Title: Homo sapiens UNC13B (Protein unc-13 homolog B)

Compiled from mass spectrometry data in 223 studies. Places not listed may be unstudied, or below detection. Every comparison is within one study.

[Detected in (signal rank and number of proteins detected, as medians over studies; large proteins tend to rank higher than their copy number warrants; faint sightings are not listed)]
  D283 Med cells — #920 of 9600 (1 study)
  MRC-5 cells — #580 of 3500 (1 study)
  1321N1 cells — #1400 of 11000 (1 study)
  melanoma — #1300 of 7300 (1 study)
  iPSC-derived neuronal cells — #1400 of 7600 (1 study)
  iPSC-derived neural cells — #1600 of 8300 (1 study)
  MDA-MB-231-LM2 cells — #1600 of 5600 (1 study)
  NCI-H929 cells — #2000 of 8500 (1 study)
  renal proximal tubular epithelial cells — #1900 of 7500 (1 study)
  BT-474 cells — #1800 of 6100 (3 studies, 130 to 4100)
  renal proximal tubular epithelial cells (Homo sapiens with BK polyomavirus) — #2000 of 7500 (1 study)
  sperm — #1600 of 4500 (4 studies, 660 to 3100)
  induced neurons — #2000 of 7600 (3 studies, 1800 to 3400)
  subcutaneous adipose tissue — #1100 of 2200 (1 study)
  OPM-2 cells — #2200 of 8100 (1 study)
  kidney tubular epithelial cells — #2400 of 9200 (1 study)
  lung — #2500 of 9800 (2 studies, 1500 to 3500)
  brain organoids (Homo sapiens with Oropouche virus) — #1900 of 5200 (1 study)
  NALM-6 cells — #2500 of 8100 (1 study)
  KM12L4a cells — #2200 of 5600 (1 study)
  MDA-MB-468 cells — #2600 of 8200 (2 studies, 1700 to 3600)
  iPSC-derived neurons — #2400 of 6800 (4 studies, 2200 to 2600)
  cholangiocytes — #2600 of 7500 (1 study)
  JJN-3 cells — #2900 of 8400 (1 study)
  kidney tubulointerstitium — #2600 of 6800 (1 study)
  22Rv1 cells — #2500 of 6000 (4 studies, 910 to 3000)
  kidney — #2600 of 6400 (1 study)
  Jurkat cells — #2900 of 7700 (3 studies, 2700 to 5700)
  germinal vesicle oocytes — #2600 of 6000 (1 study)
  HFFF-TERT fibroblasts (Homo sapiens with Human betaherpesvirus 5) — #3000 of 7800 (1 study)
  KBM-7 cells — #3000 of 7500 (1 study)
  colorectal tumor — #3200 of 8000 (2 studies, 1600 to 4700)
  iPSC-derived dopaminergic neurons — #3300 of 8800 (1 study)
  iPSC-derived cortical neurons — #2800 of 5500 (2 studies, 2200 to 3300)
  patient-derived tumoroids — #3100 of 6600 (1 study)
  KCNR cells — #3500 of 8700 (1 study)
  hCMEC/D3 cells — #2200 of 3200 (1 study)
  iPSC-derived astrocytes (Homo sapiens with JC polyomavirus) — #3400 of 7600 (1 study)
  LS180 cells — #4000 of 11000 (1 study)
  cerebellum — #2400 of 3900 (1 study)
  MCF10A cells — #3000 of 6000 (2 studies, 1700 to 4300)
  embryonic stem cells — #3800 of 9000 (3 studies, 3100 to 4400)
  iPSC-derived cardiac cells — #3300 of 6800 (1 study)
  prostate cancer cells — #3600 of 8400 (2 studies, 2700 to 4600)
  VCaP cells — #3400 of 7100 (1 study)
  Ewing sarcoma cells — #3400 of 7300 (1 study)
  iPSC-derived retinal pigment epithelium — #3500 of 7600 (1 study)
  pancreatic tumor — #3700 of 8200 (2 studies, 3500 to 3800)
  LP-1 cells — #3700 of 8100 (1 study)
  T47D cells — #3200 of 6200 (2 studies, 1900 to 4600)
  HAP1 cells — #3500 of 7200 (5 studies, 2700 to 5000)
  THP-1 macrophages — #2600 of 4000 (2 studies, 310 to 4900)
  SH-SY5Y cells — #3900 of 9000 (6 studies, 3000 to 6500)
  articular chondrocytes — #3500 of 7200 (1 study)
  embryoid bodies — #2900 of 4700 (1 study)
  urothelial cells — #3600 of 7500 (1 study)
  NCI-H660 cells — #4100 of 9500 (1 study)
  HEK293T cells (Homo sapiens with Severe acute respiratory syndrome coronavirus 2) — #3100 of 5200 (1 study)
  urothelial cells (Homo sapiens with BK polyomavirus) — #3800 of 7500 (1 study)
  kidney cortex — #3500 of 6200 (1 study)
  lentoid bodies — #4100 of 8700 (1 study)
  neural progenitor cells — #3800 of 7500 (2 studies, 2900 to 4800)
  K562 cells — #3800 of 7300 (5 studies, 1500 to 5000)
  Mast97 cells — #4200 of 8700 (1 study)
  testis — #3400 of 5700 (1 study)
  ARPE-19 cells — #4100 of 8300 (1 study)
  dermal microvascular endothelial cells — #3700 of 6700 (2 studies, 3100 to 4300)
  iPSC-derived microglia — #3700 of 6500 (1 study)
  MCF7 cells — #3800 of 6700 (6 studies, 620 to 4300)
  2-cell embryo — #3600 of 6100 (1 study)
  KM12 cells — #3800 of 6700 (1 study)
  cerebral organoids — #3800 of 6800 (3 studies, 990 to 4700)
  GSC456 glioblastoma stem cells — #3900 of 7000 (1 study)
  ovarian clear cell carcinoma cells — #3600 of 6100 (1 study)
  U937 cells — #4000 of 7300 (1 study)
  KM12SM cells — #3800 of 6700 (1 study)
  endothelial colony forming cells — #4300 of 8300 (1 study)
  PANC-1 cells — #3600 of 5900 (1 study)
  MAST109 cells — #4400 of 8700 (1 study)
  valve interstitial cells — #4100 of 7600 (1 study)
  NB1 cells — #4400 of 8300 (2 studies, 2900 to 5800)
  Huh7 cells — #4800 of 9800 (3 studies, 4600 to 4900)
  MEG-01 cells — #4100 of 7300 (2 studies, 3200 to 5000)
  retinal pigment epithelium — #4100 of 7100 (1 study)
  BE(2)-C cells — #4200 of 7400 (1 study)
  Merkel cell carcinoma xenograft tumor (Homo sapiens with Mus musculus) — #5000 of 11000 (1 study)
  hESC-derived organoids — #4100 of 7200 (1 study)
  A549 cells (Homo sapiens with Influenza A virus) — #4600 of 8800 (2 studies, 4100 to 5000)
  colon goblet cells — #4000 of 6800 (1 study)
  LM2 cells — #4200 of 7400 (1 study)
  esophagus — #3800 of 6000 (1 study)
  BT-549 cells — #4200 of 7200 (2 studies)
  A549-hACE2 cells — #4100 of 6700 (1 study)
  transplanted colon organoids — #4100 of 6700 (1 study)
  induced pluripotent stem cells — #4400 of 7800 (7 studies, 3200 to 5000)
  LNCaP cells — #4100 of 6700 (3 studies, 3300 to 5200)
  MEL202 R625G-DEG cells — #4500 of 7900 (1 study)
  MDA-MB-231 cells — #4400 of 7300 (6 studies, 1700 to 6400)
  SK-MEL-28 cells — #5300 of 11000 (1 study)
  TT cells — #4600 of 8100 (1 study)
  fibroblasts (Homo sapiens with Human betaherpesvirus 5) — #4200 of 6900 (1 study)
  HEK293T cells — #4500 of 7700 (10 studies, middle half 4000 to 5200)
  A549-hACE2 cells (Homo sapiens with Severe acute respiratory syndrome coronavirus 2) — #4200 of 6700 (1 study)
  liver — #4100 of 6400 (2 studies, 3000 to 5300)
  U2OS cells — #4500 of 7300 (2 studies, 4300 to 4600)
  exocrine pancreas — #4300 of 6700 (1 study)
  trophectoderm-like cells — #4900 of 8600 (1 study)
  cancer-associated fibroblasts — #4200 of 6400 (1 study)
  medulloblastoma — #4700 of 7700 (2 studies, 4300 to 5000)
  PC-3 cells — #4500 of 7200 (4 studies, 2700 to 6000)
  A549 cells — #5000 of 8700 (2 studies)
  cardiac endothelial cells — #5000 of 8400 (1 study)
  HCT116 cells — #4800 of 7800 (4 studies, 4000 to 5800)
  foreskin fibroblasts — #5100 of 9000 (1 study)
  hTERT RPE-1 cells — #4600 of 7100 (1 study)
  organotypic epidermis — #4500 of 6700 (1 study)
  Flp-In T-REx 293 cells — #5000 of 8300 (1 study)
  DAOY cells — #4600 of 7000 (1 study)
  glioma stem cells — #5100 of 8500 (2 studies, 4600 to 5600)
  KM12C cells — #4600 of 6800 (1 study)
  medulloblastoma tumor — #5100 of 8300 (1 study)
  blood outgrowth endothelial cells — #5100 of 8300 (1 study)
  HT-29 cells — #4600 of 6800 (1 study)
  iPSC-derived cardiomyocytes — #5900 of 11000 (1 study)
  MelJuSo cells — #4600 of 6700 (1 study)
  Calu-3 cells (Homo sapiens with Severe acute respiratory syndrome coronavirus 2) — #4900 of 7400 (1 study)
  THP-1 macrophages (Homo sapiens with Vaccinia virus) — #4800 of 7200 (1 study)
  Ishikawa cells — #4700 of 6800 (1 study)
  TIG-3 cells — #4600 of 6700 (1 study)
  mesenchymal stem cells — #4700 of 6800 (1 study)
  AsPC-1 cells — #4700 of 6700 (1 study)
  QBI-293 cells — #4800 of 7000 (1 study)
  HEK293 cells — #5100 of 7800 (10 studies, middle half 4800 to 5500)
  RKO cells — #4800 of 7000 (1 study)
  HFFF2 cells (Homo sapiens with Human betaherpesvirus 5) — #4800 of 6800 (1 study)
  1BR3-hTERT cells — #5000 of 7400 (1 study)
  T-ALL cells — #5100 of 7500 (1 study)
  HEK293 Flp-In cells — #5500 of 8400 (1 study)
  Flp-In 293 cells — #5200 of 7700 (1 study)
  HepG2 cells — #5400 of 8200 (3 studies, 5400 to 6400)
  colon organoids — #5200 of 7500 (1 study)
  HUVEC — #5700 of 8900 (2 studies, 5500 to 5900)
  SEM cells — #5400 of 8100 (1 study)
  HT-1080 cells — #5700 of 8900 (1 study)
  kidney endothelial cells — #5600 of 8500 (1 study)
  LS1034 cells — #5400 of 7900 (1 study)
  brain endothelial cells — #5800 of 8500 (1 study)
  lung endothelial cells — #5800 of 8500 (1 study)
  aortic endothelial cells — #6000 of 8600 (1 study)
  A375 cells — #6300 of 9000 (1 study)

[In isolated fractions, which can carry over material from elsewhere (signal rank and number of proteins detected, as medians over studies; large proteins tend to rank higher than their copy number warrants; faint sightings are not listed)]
  MRC-5 cells, membranes — #160 of 870 (1 study)
  seminal plasma, extracellular vesicles — #300 of 2200 (1 study)
  retinal pigment epithelium, mitochondria-enriched fraction — #580 of 4100 (1 study)
  plasma cells, cell surface — #620 of 3500 (1 study)
  angular gyrus, sarkosyl-insoluble fraction — #1200 of 4000 (1 study)

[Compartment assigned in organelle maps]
  cytosol — SGBS adipocytes, SGBS preadipocytes

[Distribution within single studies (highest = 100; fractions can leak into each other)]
  HCC1419 cells 100, MCF7 cells 54, T47D cells 49, HCC1143 cells 45, down to SUM149PT cells 29
  HCC2157 cells 100, BT-549 cells 67, MDA-MB-453 cells 61, MDA-MB-468 cells 60, down to HCC1937 cells 36
  induced pluripotent stem cells 100, HT-29 cells 49, RKO cells 44
  SEM cells 100, SUP-B15 cells 97, Kasumi-2 cells 91, HAL-01 cells 78, down to PEER cells 18
  HEK293T cells 100, HCT116 cells 70, RPE1 cells 61, U2OS cells 56
  fractions of neural stem cells: cytosol 100, whole 82, nucleus 43

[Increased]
  human 22Rv1 prostate cancer cells vs human RWPE-1 benign prostate epithelial cells | 22Rv1 prostate cancer cells vs benign RWPE-1 cells, both in MEM | 5.6× (n=3)
  human ASC/TERT1 adipose-derived mesenchymal stem cells carrying an empty vector | osteogenic induction for 14 days vs growth medium (day 0), mock control cells | 1.6× (n=3)
  primary normal human bronchial epithelial cells (NHBE) grown in culture | DZNep vs vehicle, SARS-CoV infected | 2.7× (n=6)
  primary normal human bronchial epithelial cells (NHBE) grown in culture | DZNep vs vehicle, SARS-CoV-2 infected | 2.1× (n=6)
  human Calu-3 cells | SARS-CoV-2 infection (24 h) vs mock | 1.3× (n=3)
  human HCC827 lung adenocarcinoma cells | gefitinib-resistant HCC827/GR vs parental HCC827 | 1.9× (n=3)
  NP-40-soluble fraction of human IMR90 lung fibroblasts | replicative senescent vs proliferative, both ATP-supplemented | 5.5× (n=4)
  human hiPSC-derived Ngn2-induced neurons vs human hiPSCs | Ngn2-induced neurons (18 days) vs hiPSCs | 5.6× (n=2)
  H9 human embryonic stem cells differentiating into induced neurons by NGN2 induction | day 6 vs day 0 of neuronal differentiation | 1.5× (n=2)
  H9 human embryonic stem cells differentiating into induced neurons by NGN2 induction | day 8 vs day 0 of neuronal differentiation | 2× (n=2)
  H9 human embryonic stem cells differentiating into induced neurons by NGN2 induction | day 10 vs day 0 of neuronal differentiation | 2.5× (n=2)
  H9 human embryonic stem cells differentiating into induced neurons by NGN2 induction | day 12 vs day 0 of neuronal differentiation | 2.3× (n=2)
  human iPSC-derived cells carrying doxycycline-inducible NGN2, cultured feeder-free | day 7 of neuronal induction vs undifferentiated iPSCs | 5.2× (n=3)
  human iPSC-derived cells carrying doxycycline-inducible NGN2, cultured feeder-free | day 14 of neuronal induction vs undifferentiated iPSCs | 5.5× (n=3)
  human KOLF2.1J iPSCs differentiated into neurons in culture | day 7 of neuronal differentiation vs undifferentiated iPSCs | 4× (n=5)
  human KOLF2.1J iPSCs differentiated into neurons in culture | day 10 of neuronal differentiation vs undifferentiated iPSCs | 4.6× (n=5)
  human KOLF2.1J iPSCs differentiated into neurons in culture | day 14 of neuronal differentiation vs undifferentiated iPSCs | 4.9× (n=5)
  human KOLF2.1J iPSCs differentiated into neurons in culture | day 21 of neuronal differentiation vs undifferentiated iPSCs | 5.8× (n=5)
  human KOLF2.1J iPSCs differentiated into neurons in culture | day 28 of neuronal differentiation vs undifferentiated iPSCs | 5.8× (n=5)
  human NGN3-inducible iPSC-derived neurons (NGN3m line) differentiated in culture | day 5 vs day 0 of doxycycline-induced NGN3 differentiation | 6× (n=3)
  human K029A melanoma cells | pitavastatin (24 h) vs DMSO, in BRAF-inhibitor resistant cells | 1.4× (n=3)
  human LNCaP prostate cancer cells vs human RWPE-1 benign prostate epithelial cells | LNCaP prostate cancer cells vs benign RWPE-1 cells, both in MEM | 1.9× (n=3)
  human LNCaP cells grown in charcoal-stripped serum medium | 10 nM R1881 vs ethanol vehicle | 1.5× (n=3)
  human LUHMES cells differentiated towards neurons in culture | day 15 of differentiation vs day 0, wild type | 3.7× (n=3)
  human MCF7 breast cancer cells | STARD7 shRNA knockdown vs control shRNA | 1.8× (n=3)
  human MCF7 breast cancer cells | long-term estrogen-deprived (LTED) cells in their own estrogen-free medium vs parental cells in normal medium | 1.5× (n=3)
  human MCF7 breast cancer cells | tamoxifen-resistant (TAMR) cells with 4-hydroxytamoxifen vs parental cells in normal medium | 1.9× (n=3)
  human MCF7 breast cancer cells | long-term estrogen deprivation vs parental regular medium | 1.9× (n=3)
  human PC3 prostate cancer cells vs human RWPE-1 benign prostate epithelial cells | PC3 prostate cancer cells vs benign RWPE-1 cells, both in MEM | 2.2× (n=3)
  human ReNcell neural stem cells differentiated into neurons | day 3 vs day 0 of neuronal induction, 2D culture | 1.4× (n=2)
  human ReNcell neural stem cells differentiated into neurons | day 18 vs day 0 of neuronal induction, 2D culture | 1.4× (n=2)
  human RPE1 cells arrested in G1 with palbociclib | enlarged cells vs contact-inhibited cells, both in palbociclib for 6 days | 1.3× (n=3)
  human SH-SY5Y neuroblastoma cells | differentiated vs undifferentiated, wild type | 4× (n=3)

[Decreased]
  human 22Rv1 prostate cancer cells | long-term zinc treatment vs untreated | 1.6× (n=3)
  surgically resected breast tissue from patients with triple-negative breast cancer | triple-negative breast tumor vs matched adjacent non-tumor tissue | 1.5× (n=9)
  brain microvessels isolated from post-mortem human cortex | development group (neonates and infants) vs children and adults | 2.2× (n=10)
  AIFM1 complex size-exclusion fractions (100-200 kDa) of lysates from human HEK293T cells | AIFM1 knockout vs wild type | quantified only in Wild type (n=4)
  proliferative early-passage human IMR90 lung fibroblasts | Inflachromene (5 days) vs untreated | 1.5× (n=3)
  induced hepatocytes differentiated from human iPSCs in culture vs human induced pluripotent stem cells | induced hepatocytes vs iPSCs, both control | quantified only in iPSC control (n=5)
  human Ff-I01 iPSCs differentiated into hepatocyte-like cells in 2D culture | day 7 of differentiation vs day 0 iPSCs | 2.1× (n=3)
  human Ff-I01 iPSCs differentiated into hepatocyte-like cells in 2D culture | day 17 of differentiation vs day 0 iPSCs | 2.7× (n=2)
  human K029A melanoma cells | chronic BRAF-inhibitor resistant vs parental, both DMSO-treated | 2.4× (n=3)
  early-stage non-small cell lung cancer tumours | squamous cell carcinoma vs adenocarcinoma | 1.5× (n=32)
  human induced pluripotent stem cell-derived retinal pigment epithelium monolayers | 48 h after enzymatic dissociation vs undissociated monolayer | 1.4× (n=3)
  in vitro differentiated human SGBS adipocytes | 10 µM TBBPA vs DMSO (8 days) | 1.5× (n=4)
  human UM-Chor1 chordoma cells expressing Cas9 | TBXT-inhibiting DARPin D4 vs control DARPin E3_5, both with non-targeting sgRNA | 1.7× (n=3)
  human UM-Chor1 chordoma cells expressing Cas9 | TBXT-inhibiting DARPin D4 vs control DARPin E3_5, both with IGFBP3 knockout | 1.5× (n=3)

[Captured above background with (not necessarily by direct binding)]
  anti-FLAG pull-downs from human HEK293T cells co-expressing Tri1 residues 1-128-Strep | FLAG-TRAF7 WD40 pull-down vs empty FLAG vector, with Tri1 1-128-Strep co-expressed | quantified only in WD40 bait, Tri1 1-128 (n=3)
  anti-HA pull-downs from human HepG2-NTCP cells transfected with empty vector or HA-tagged hepatitis B virus core protein | HBc-HA pull-down vs empty vector control pull-down | 2.3× (n=3)

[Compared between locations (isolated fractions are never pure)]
  washed milk fat globules from human breast milk | milk fat globule membrane fraction vs intact milk fat globules | 5.5× higher (n=12)
  Homo sapiens | HT-29 cells vs iPSCs | 2× lower (n=3)
  Homo sapiens iPSC-derived cortical neurons | neurites vs somata, wild-type ZNF804A | 1.8× higher (n=5)
  human neural stem cells | nucleus vs whole cell input | 1.9× lower (n=4)
  human neural stem cells | nucleus vs cytosol | 2.4× lower (n=4)
  Homo sapiens | RKO cells vs iPSCs | 2.3× lower (n=3)

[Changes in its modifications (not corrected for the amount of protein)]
  S1251 phosphorylation (O14795): human RPE-1 retinal pigment epithelial cells | DYRK1A(WT)-SFB overexpression vs parental | 1.5× higher (n=4)
  S1251 phosphorylation (O14795): human RPE-1 retinal pigment epithelial cells | kinase-dead DYRK1A(K188R)-SFB vs wild-type DYRK1A-SFB overexpression | 1.5× lower (n=4)
  S1251 phosphorylation (O14795): human pluripotent stem cells differentiating into cerebral organoids | 8 days vs 0 min of differentiation | 1.4× higher (n=4)
  S176 phosphorylation (O14795): human retinal pigment epithelial cells | okadaic acid vs untreated | 1.6× lower (n=3)
  S176 phosphorylation (O14795): differentiated human SGBS adipocytes at day 12 | 2 µM rosiglitazone vs solvent control | quantified only in rosiglitazone (n=4)
  S231 phosphorylation (O14795): human DLD-1 cells | 10% serum (10 min) vs untreated | 4× lower (n=4)
  S232 phosphorylation (O14795): human BT-474 cells | 10% serum (10 min) vs untreated | 2.3× lower (n=4)
  S232 phosphorylation (O14795): human HepG2 cells | 10% serum (10 min) vs untreated | 15× lower (n=4)
  S254 phosphorylation (O14795): human RPE-1 retinal pigment epithelial cells | DYRK1A(WT)-SFB overexpression vs parental | 2.1× higher (n=4)
  S254 phosphorylation (O14795): human RPE-1 retinal pigment epithelial cells | kinase-dead DYRK1A(K188R)-SFB vs wild-type DYRK1A-SFB overexpression | 2.2× lower (n=4)
  S254 phosphorylation (O14795): human pluripotent stem cells differentiating into cerebral organoids | 8 days vs 0 min of differentiation | 1.4× higher (n=4)
  S359 phosphorylation (O14795): human retinal pigment epithelial cells | okadaic acid vs untreated | 1.3× lower (n=3)
  S367 phosphorylation (O14795): human cardiac myocytes (HCM) in culture | 10% serum (10 min) vs untreated | 18× lower (n=4)
  S432 phosphorylation (O14795): human BT-474 cells | 10% serum (10 min) vs untreated | 7× lower (n=4)